## Probable glycerol-3-phosphate dehydrogenase 2 (gpdh-2) in Caenorhabditis elegans [P34517]

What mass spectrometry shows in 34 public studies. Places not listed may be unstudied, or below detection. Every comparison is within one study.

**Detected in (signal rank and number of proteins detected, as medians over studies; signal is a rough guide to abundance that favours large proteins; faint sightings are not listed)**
dauer larva | #130 of 3100 (1 study)
whole animal | #390 of 4700 (4 studies, 290 to 640)
adult worm | #260 of 2100 (1 study)
whole organism | #390 of 3800 (7 studies, 240 to 720)
embryo | #280 of 1900 (1 study)
whole body | #480 of 4900 (10 studies, middle half 350 to 530)
gravid adult | #480 of 3400 (1 study)
L4 larva | #540 of 3800 (2 studies)
larva | #600 of 3300 (1 study)
young adult | #690 of 3000 (4 studies, 490 to 970)
whole worm | #560 of 1400 (1 study)
intestine | #720 of 2100 (1 study)
germline | #460 of 720 (1 study)
gonad | #920 of 2500 (1 study)

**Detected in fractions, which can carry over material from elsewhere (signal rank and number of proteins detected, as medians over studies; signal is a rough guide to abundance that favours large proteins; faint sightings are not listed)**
whole-animal lysate, insoluble fraction | #160 of 2700 (1 study)
whole-animal lysate, soluble fraction | #210 of 4000 (1 study)
whole animal, insoluble fraction | #350 of 3900 (1 study)
whole animal, polysomes | #450 of 2900 (1 study)
L4 larva, mitochondria | #670 of 5900 (1 study)

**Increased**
single whole adult Caenorhabditis elegans worms | adult day 10 vs adult day 1 | 1.8x (n=10)
single whole adult Caenorhabditis elegans worms | adult day 5 vs adult day 1 | 1.8x (n=11)

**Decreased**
whole daf-2(e1370) mutant Caenorhabditis elegans larvae | L3 larvae (exiting dauer) vs dauer larvae | 6.6x (n=3)

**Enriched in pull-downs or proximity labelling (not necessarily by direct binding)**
GFP-Trap pull-downs from Caenorhabditis elegans | GCN-1 pull-down vs N2 control | 2.2x (n=3)

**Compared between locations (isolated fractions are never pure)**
Caenorhabditis elegans | gonad vs intestine, single-worm tissue | 1.7x lower (n=6)